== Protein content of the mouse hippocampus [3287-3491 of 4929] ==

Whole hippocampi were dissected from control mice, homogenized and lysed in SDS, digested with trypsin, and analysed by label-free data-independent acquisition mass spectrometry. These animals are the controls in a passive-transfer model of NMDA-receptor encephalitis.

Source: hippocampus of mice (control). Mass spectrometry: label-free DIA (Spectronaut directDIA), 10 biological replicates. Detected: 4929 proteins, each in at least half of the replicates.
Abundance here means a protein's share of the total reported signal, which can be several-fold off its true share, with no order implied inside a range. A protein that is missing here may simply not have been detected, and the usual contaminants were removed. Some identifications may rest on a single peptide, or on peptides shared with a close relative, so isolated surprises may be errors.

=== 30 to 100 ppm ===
* Aars2
* Aatk
* Acaca
* Ache
* Acot2
* Acp2
* Acsl4
* Acsl5
* Actl6b
* Adam10
* Adcy2
* Agap1
* Ago1
* Aida
* Aif1
* Akap10
* Aldh18a1
* Amigo1
* Ankfy1
* Ap3b1
* Arfgef3
* Arhgef12
* Ark2n
* Armc8
* Asphd1
* Atg7
* Atl3
* Avl9
* Bltp3b
* Btf3
* Cacna1a
* Camsap2
* Cars2
* Cbarp
* Cd34
* Cdk14
* Cdk17
* Cfdp1
* Chga
* Cnnm1
* Cog6
* Cox7a2
* Cplx3
* Ctps1
* Cul4b
* Dapk3
* Dglucy
* Diaph1
* Dock3
* Dock9
* Dpm1
* Dzank1
* Ecpas
* Edc4
* Efl1
* Elp1
* Elp3
* Elp5
* Erc1
* Ero1a
* Esyt2
* Exoc1
* Fam169a
* Fdx2
* Fhit
* Fip1l1
* Fkbp5
* Flii
* Flna
* Fry
* Fsd1l
* Galk1
* Gc
* Glb1
* Gldc
* Golm2
* Gpaa1
* Gpc5
* Gpc6
* Gramd1b
* Grip1
* Hcn1
* Hs1bp3
* Huwe1
* Itch
* Itsn2
* Jph1
* Jph4
* Kalrn
* Katnb1
* Kcnb1
* Kif1b
* Kif3b
* Klhl22
* Kpna4
* Lims1
* Lpcat1
* Lrrc20
* Lrrtm3
* Map4k3
* Mark3
* Mast1
* Mcfd2
* Mef2d
* Mrpl11
* Mrpl30
* Mrpl45
* Mrpl48
* Mrps18a
* Mtif2
* Mtmr9
* Mtor
* Mvk
* Ncbp1
* Ncoa5
* Ndufaf7
* Ngly1
* Nid1
* Nlgn4l
* Nomo1
* Nop58
* Nqo2
* Nsdhl
* Nsg2
* Nsun2
* Ntng2
* Nudcd1
* Nudt16l1
* Nup93
* Osbpl6
* Papss1
* Pdcl
* Pde4d
* Pdlim5
* Pi4k2a
* Pid1
* Pigk
* Pik3r4
* Pisd
* Pkig
* Pla2g7
* Plekha1
* Pomgnt2
* Ppox
* Ppp4r4
* Prpf31
* Ptpn23
* Ptpn5
* Rac3
* Ralyl
* Rilpl1
* Rnf7
* RO60
* Rps6ka5
* Rptor
* Rrm2b
* S100a9
* Sars2
* Scyl1
* Sf3b1
* Sf3b6
* Shfl
* Slc4a3
* Smcr8
* Smyd5
* Snx32
* Sqor
* Sra1
* Ss18l1
* Stk32c
* Stt3b
* Syap1
* Tanc2
* Tbce
* Tbk1
* Tcerg1
* Thsd7a
* Thyn1
* Tiam2
* Timm23
* Timm29
* Tmed5
* Tmem19
* Tmem63b
* Tnc
* Tnpo2
* Tomm6
* Trhde
* Tspyl4
* Ttc39c
* Tub
* Ubap2l
* Ube4a
* Ubqln4
* Ubxn2b
* Uqcc1
* Usp10
* Usp46
* Vkorc1l1
* Vps50
* Vwa8
* Wnk1
* Xpo5
* Zer1
* Znf638